**Paracoccidioides brasiliensis PADG_02411, Glyceraldehyde-3-phosphate dehydrogenase [C1G5F6]**

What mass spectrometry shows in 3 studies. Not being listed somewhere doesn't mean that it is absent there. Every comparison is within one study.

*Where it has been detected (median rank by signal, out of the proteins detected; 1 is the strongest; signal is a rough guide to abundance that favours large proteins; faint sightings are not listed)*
cultured cells — no. 3 of 1000 (2 studies, 2 to 4)
yeast cells — no. 28 of 1200 (1 study)

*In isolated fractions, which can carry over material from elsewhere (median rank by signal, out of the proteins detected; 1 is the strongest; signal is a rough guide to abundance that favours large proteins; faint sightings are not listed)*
cultured cells, extracellular vesicles — no. 12 of 660 (1 study)